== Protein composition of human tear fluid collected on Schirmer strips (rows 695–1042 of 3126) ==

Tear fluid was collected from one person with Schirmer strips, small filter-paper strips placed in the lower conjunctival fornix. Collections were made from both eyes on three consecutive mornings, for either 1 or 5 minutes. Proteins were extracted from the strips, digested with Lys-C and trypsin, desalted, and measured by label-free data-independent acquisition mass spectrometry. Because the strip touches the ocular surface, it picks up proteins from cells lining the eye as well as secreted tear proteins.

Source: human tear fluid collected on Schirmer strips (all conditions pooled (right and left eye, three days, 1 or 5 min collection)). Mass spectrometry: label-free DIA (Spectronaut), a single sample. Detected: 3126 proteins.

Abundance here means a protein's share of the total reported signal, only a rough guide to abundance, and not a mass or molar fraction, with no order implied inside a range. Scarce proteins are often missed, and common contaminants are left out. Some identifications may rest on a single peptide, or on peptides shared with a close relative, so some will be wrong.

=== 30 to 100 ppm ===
* AARS1
* ACTR1B
* ACYP2
* ADH1B
* ADISSP
* ADK
* ADRM1
* ADSS2
* AHCYL1
* AHCYL2
* AIMP1
* AKR1B1
* AKT1
* ALDH16A1
* AMBP
* ANPEP
* ANXA8
* AP2M1
* APCS
* APOBEC3A
* APOE
* APOL1
* AQP5
* ARCN1
* ARF1
* ARF6
* ARHGAP1
* ARPC5L
* ARPP19
* ASAH1
* ASMTL
* ATG3
* ATP5F1A
* ATP5ME
* ATP5PF
* ATP6V1B1
* ATP6V1D
* ATP6V1E1
* ATP6V1G1
* BANF1
* BBOX1
* BCLAF1
* BECN1
* BPNT1
* C2
* C4BPA
* C5
* CA13
* CA8
* CAMP
* CAPS
* CASP7
* CCS
* CD2AP
* CDH1
* CES1
* CFHR1
* CHI3L2
* CHMP5
* CIAPIN1
* CIRBP
* CLIC4
* CLINT1
* CLTA
* CLTB
* CNN3
* COASY
* COPA
* COPB2
* CORO1A
* COX5B
* COX6C
* CPB2
* CPN2
* CRK
* CRKL
* CRYL1
* CRYM
* CTSH
* CTSL
* CTSS
* CTSV
* CYRIB
* CZIB
* DAP
* DARS1
* DCTN4
* DDB1
* DDX39B
* DERA
* DGKA
* DHX9
* DLGAP4
* DNAH5
* DNAJA1
* DNAJA2
* DNAJB1
* DSG2
* DSP
* DUSP3
* DYNLL2
* DYNLRB1
* EGLN1
* EHD1
* EHD4
* EIF2S2
* EIF3D
* EIF3H
* EIF3J
* EIF3K
* EIF4A2
* EIF4G1
* EIF5
* ENY2
* EPB41L1
* EPPK1
* EPS8L1
* ERICH5
* EXOC4
* FAM3D
* FBLN1
* FETUB
* FH
* FHL1
* FNTA
* GALK1
* GANAB
* GARS1
* GBP1
* GCHFR
* GET3
* GLRX
* GLUD1
* GOT1
* GPX3
* GPX4
* GRB2
* GSPT1
* H2AC20/H2AC18
* H2AZ1
* HAGH
* HBS1L
* HDGF
* HNRNPA2B1
* HNRNPK
* HRG
* HSPE1
* HSPG2
* HTRA1
* IFI35
* IFIT3
* IFT27
* IGHV1-8
* IGHV2-5
* IGHV3-64D
* IGHV4-28
* IGHV4-4
* IGHV6-1
* IGKV1-16
* IGKV1-27
* IGKV2-24
* IGKV2-29
* IGKV3D-11/IGKV3-11
* IGLV2-23
* IST1
* ITGB1
* ITIH3
* ITPKC
* LBP
* LHPP
* LIMA1
* LMAN2
* LMO7
* LRRC47
* LRRC59
* LRRFIP1
* LTA4H
* LZIC
* LZTFL1
* MACROH2A1
* MAP2K1
* MAP2K2
* MAP4
* MAPK1
* MAPK3
* MAT2A
* MAT2B
* MCFD2
* MDH2
* MDP1
* MPI
* MRI1
* MSN
* MUCL1
* MYCBP
* NAGK
* NAPG
* NDRG1
* NEBL
* NENF
* NFKB1
* NIBAN1
* NIF3L1
* NIT1
* NIT2
* NONO
* NPC2
* NSFL1C
* NT5C
* NUDC
* OSTF1
* PA2G4
* PANK4
* PARP14
* PCBD1
* PCBP1
* PCMT1
* PCYOX1
* PDAP1
* PDCD5
* PDCD6
* PDIA4
* PDIA6
* PFDN1
* PFDN5
* PFDN6
* PFKP
* PGK2
* PICALM
* PIR
* PITPNA
* PITPNB
* PLEC
* PLEKHF2
* PLEKHS1
* PNP
* PPA2
* PPP1CB
* PPP1R2
* PPP1R7
* PPP3R1
* PRKCD
* PSMB10
* PSMB9
* PSMC6
* PSMD10
* PSMF1
* PTPN6
* PUDP
* PURB
* PZP
* RAB1B
* RAB7A
* RACK1
* RAD23A
* RBKS
* RBX1
* RIPK1
* RNASET2
* RPA3
* RPL11
* RPL13
* RPL15
* RPL17
* RPL21
* RPL23
* RPL23A
* RPL26
* RPL27
* RPL29
* RPL3
* RPL35A
* RPL39/RPL39P5
* RPL4
* RPS10
* RPS13
* RPS15
* RPS15A
* RPS20
* RPS24
* RPS26
* RPS27
* RPS4X
* RPS4Y1
* RPS5
* RUVBL1
* S100A12
* SAA4
* SAR1A
* SAR1B
* SCGB2A2
* SCP2
* SCRIB
* SDF4
* SEC31A
* SERPINA4
* SERPINB2
* SESTD1
* SH2D4A
* SH3BGRL2
* SH3GL1
* SH3GLB1
* SH3GLB2
* SKIC8
* SLC25A5
* SMS
* SND1
* SNRPD3
* SNX12
* SNX9
* SPTAN1
* SPTBN2
* SRI
* SSB
* STAM2
* SULF2
* SULT1A1
* SVIL
* TIMP2
* TJP2
* TKFC
* TMF1
* TNIP1
* TNKS1BP1
* TOM1
* TPD52
* TPM2
* TPMT
* TRIM25
* TRIP10
* TUBB
* TWF1
* UBA3
* UBA6
* UBE2K
* UBE2L6
* UBQLN4
* UBXN6
* UCHL3
* UFD1
* VDAC2
* VIM
* VPS29
* VPS36
* VWA5A
* WNK2
* YARS1
* YWHAG